Pectinesterase (GLYMA_16G014100) in Glycine max [I1MK76]

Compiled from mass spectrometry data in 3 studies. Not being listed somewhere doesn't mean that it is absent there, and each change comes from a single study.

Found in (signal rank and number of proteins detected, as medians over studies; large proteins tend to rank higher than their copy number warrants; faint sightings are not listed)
* seed — rank 1500 of 3500 (1 study)
* leaf — rank 3900 of 7200 (1 study)
* root — rank 3500 of 5500 (1 study)

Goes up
* flooding (2 days) vs non-flooded, in wild type, in roots including hypocotyl of 4-day-old soybean seedlings, cultivar Enrei: 1.8-fold (n=3)